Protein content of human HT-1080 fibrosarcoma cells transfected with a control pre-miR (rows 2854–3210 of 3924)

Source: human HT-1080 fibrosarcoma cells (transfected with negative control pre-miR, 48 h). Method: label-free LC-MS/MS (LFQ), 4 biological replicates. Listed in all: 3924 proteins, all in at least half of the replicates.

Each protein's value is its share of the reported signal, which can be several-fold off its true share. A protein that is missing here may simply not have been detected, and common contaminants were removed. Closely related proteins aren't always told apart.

gene,share (ppm)
ZC3H14,38
B3GLCT,37
SETD3,37
UBE2O,37
SEC24D,37
NHERF1,37
EPS15L1,37
TMEM256,37
RASAL2,37
DPF2/DPF1,37
TAPBP,37
ALG2,37
CHID1,37
POLR2L,37
HIBCH,37
PIR,37
MTHFS,37
FCF1,37
NDUFA8,37
PRKAA1,37
SSX1/SSX8P,37
FAS,37
PSPH,37
DCTN5,37
MCCC1,37
SMAD4,37
KDM1A,37
MRPL4,37
DPCD,37
PIK3C3,36
HIF1AN,36
MRPS10,36
FN3KRP,36
HS2ST1,36
NDUFS4,36
ARHGAP5,36
FLOT1,36
NAA20,36
STRN3,36
RCC1L,36
FHIP2A,36
LRSAM1,36
MRPS6,36
RAB27A,36
SEC24B,36
PTGFRN,36
TBC1D5,36
CPD,36
TACC3,36
MRPL28,36
MRPL17,36
RETSAT,36
IREB2,36
VIRMA,36
CCDC12,36
SPTLC2,36
MNAT1,36
DGKA,36
DDX49,36
PKN2,36
KIF23,36
RANBP6,36
P3H3,36
ENG,36
STXBP3,36
USP19,36
LZTFL1,36
ZFAND1,36
YLPM1,36
ACTR10,36
TMEM30A,36
STXBP1,36
THOC5,36
CERT1,36
XXYLT1,36
RAB3GAP2,35
MBD2,35
FRG1,35
CHMP2B,35
ATG16L1,35
MRPL14,35
TNFRSF10B,35
AARS2,35
PLA2G15,35
PACS1,35
DCAF8,35
ATRX,35
RPAP3,35
NUDT12,35
PDXDC1,35
GABPA,35
MRPL13,35
SLC25A12,35
C11orf54,35
KDM3B,35
CCDC50,35
FTO,35
CPSF1,35
GTF2E2,35
SLC2A3/SLC2A14,35
PPP2R5C,35
COL6A1,35
DNAJC5,35
ARL3,35
TMEM201,35
MED20,35
MIA2/CTAGE1,35
ROCK1,35
METTL1,35
PPP4R3A,35
BABAM2,35
RTF1,35
OSBPL11,35
NEMF,35
CWC27,35
MRPL21,35
REPS1,35
ZNF593,35
EXOC2,35
WAPL,35
LEO1,35
MRPL15,35
RIOX2,35
SCPEP1,35
ATP2B4,34
RAB9A,34
TBC1D10B,34
YJU2,34
WDR7,34
CDC42EP2,34
TTI1,34
MRPL38,34
SEC16A,34
ECE1,34
OTUD6B,34
CERS6,34
TRIP12,34
GTF2A2,34
TMEM70,34
THTPA,34
CWF19L1,34
MEPCE,34
PTBP2,34
TSPAN6,34
SMIM20,34
LDLR,34
ACOX1,34
COX15,34
GMPPB,34
MPG,34
RIN1,34
ANKFY1,34
MPC2,34
NELFA,34
SPRY4,34
PCYT2,34
TMED1,34
AHCTF1,34
SLC44A1,34
IVNS1ABP,34
FUT8,34
IFIT5,34
CCDC51,33
LMF2,33
TSC22D2,33
CCNB1,33
COMMD2,33
YARS2,33
EIF2AK4,33
ATP6AP1,33
WDR11,33
PYCR1,33
PYM1,33
TFIP11,33
EOGT,33
MIA3,33
RWDD4,33
NDUFA11,33
ZMYND8,33
NMT2,33
ZC3H4,33
TIMM17A,33
TBC1D23,33
EMC4,33
CDC34,33
ARG1,33
SPIN1,33
SCAF11,33
FOSL1,33
VPS45,33
STIM1,33
NDUFV2,33
AAMP,33
YRDC,33
DIS3L2,32
B4GALT1,32
QSOX2,32
PYCR3,32
TJP1,32
CT45A3/CT45A1/CT45A2/…,32
ELOA,32
NDUFB8,32
SCAF1,32
PIGU,32
GIT2,32
PAM16,32
PPWD1,32
ZC3H11A,32
NR3C1,32
TXNL4A,32
STAM,32
ERAP2,32
CNOT9,32
ATP6V1F,32
PEX14,32
SARS2,32
STK10,32
YTHDC2,32
CDC42BPB,32
DHX8,32
SDF4,32
RBM27,32
RFK,32
TBC1D4,32
MRPL48,32
POLRMT,32
ZFPL1,32
TRIM27,32
TGFB1I1,32
FMR1,32
PPP1R11,32
NUP43,32
VKORC1L1,32
RRAGC/RRAGD,32
OTUD4,32
RBM34,32
IDH2,32
RAPH1,32
CDC42EP1,32
CCZ1/CCZ1B,32
SRA1,31
HIP1R,31
C17orf75,31
TLN2,31
MRPS24,31
TRIM5,31
NSD2,31
UBE2L6,31
TUT1,31
VPS36,31
HMOX1,31
CCNY/CCNYL1/CCNYL2,31
RSF1,31
EXOC3,31
ARID1A,31
AGTRAP,31
EXOSC5,31
VPS53,31
CCDC22,31
SCO2,31
COA3,31
SMPD4,31
CDC23,31
ACADSB,31
ZNF185,31
NDUFB4,31
LARP7,31
UBE2E1,31
ALDH2,31
ALG1,31
ALG3,31
HS1BP3,31
MRFAP1,31
SUGP2,31
BCAP29,31
DNAJB12,31
HGH1,30
DCXR,30
MOV10,30
TBK1,30
QTRT2,30
UBAC1,30
HSD11B1,30
MRPL20,30
GOPC,30
EXOC7,30
GDF15,30
CTTNBP2NL,30
ASMTL,30
CTAG2,30
MYO1E,30
GGA1,30
VPS16,30
IPO11,30
UBASH3B,30
CDK5,30
CCND1,30
PPP2R5D,30
SLC4A1AP,30
PDCD2,30
RNF40,30
GPAA1,30
KRI1,30
SCRN3,30
EPS15,30
HPF1,30
WLS,30
NOM1,30
NAA25,30
HDHD2,30
DDI2,30
RAB27B,30
WRNIP1,30
NCOR2,30
NFS1,30
PTGR3,30
CHRAC1,30
FKBP15,30
PLXNB2,30
RNF2,30
TRAPPC1,30
TPRKB,30
AKAP8L,29
DPY19L1,29
CHMP1B,29
SWAP70,29
FBXO3,29
MORF4L2,29
CRNKL1,29
COL4A2,29
MLH1,29
USP47,29
TCIRG1,29
NFYA,29
FAM114A1,29
SEC24A,29
SPATS2,29
TBCC,29
PANX1,29
ERBIN,29
DHODH,29
PTPN2,29
CORO7,29
GTPBP10,29
ASAP2,29
CASP4,29
TELO2,29
PLPP2,29
DCTN6,29
STAT6,29
CDK7,29
EEF2K,29
HSPA13,29
NECAP1,29
FLOT2,29
PPCS,29
OVCA2,29